# Erythrulose

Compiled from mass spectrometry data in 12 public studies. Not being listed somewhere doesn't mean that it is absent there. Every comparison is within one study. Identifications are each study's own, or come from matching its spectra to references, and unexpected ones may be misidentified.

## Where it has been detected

  skeletal muscle (Mus musculus) [2 studies]
  blood serum (Mus musculus) [2 studies]
  liver (Mus musculus) [2 studies]
  larva (Danio rerio) [1 study]
  fibroblasts (Homo sapiens) [1 study]
  feces (Homo sapiens) [1 study]
  bone marrow (Mus musculus) [1 study]
  soft tissue sarcoma (Mus musculus) [1 study]
  heart ventricle (Mus musculus) [1 study]
  subcutaneous adipose tissue (Mus musculus) [1 study]
  bone marrow-derived macrophages (Mus musculus) [1 study]
  fruit (Phoenix dactylifera) [1 study]

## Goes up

  colorectal adenoma vs healthy controls, in human feces: 2.1x (n=30)

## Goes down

  24 h fasted vs fed, both saline-treated, in serum of adult male mice: 3x (n=4)
  CID661578 (10 µM, 24 h) vs DMSO, in whole 5 dpf zebrafish larvae (pools of 10): 3.3x (n=6)
  24 h fasted vs fed, both saline-treated, in liver of adult male C57BL/6J mice: 7.4x (n=4)